## Gallus gallus HMG14 (Non-histone chromosomal protein HMG-14B)

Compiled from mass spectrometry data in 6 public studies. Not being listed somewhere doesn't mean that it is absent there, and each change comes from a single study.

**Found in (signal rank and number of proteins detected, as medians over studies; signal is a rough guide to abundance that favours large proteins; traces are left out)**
liver	rank 350 of 1200 (1 study)
midbrain	rank 1000 of 5800 (1 study)
skeletal muscle	rank 640 of 1000 (1 study)
brain	rank 3000 of 6300 (1 study)
bursa of Fabricius (Gallus gallus with Reticuloendotheliosis virus)	rank 2900 of 5600 (1 study)
DT40 cells	rank 3300 of 6100 (1 study)

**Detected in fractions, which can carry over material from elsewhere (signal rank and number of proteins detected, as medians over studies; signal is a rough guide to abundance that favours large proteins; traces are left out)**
DT40 cells, chromatin	rank 810 of 4200 (1 study)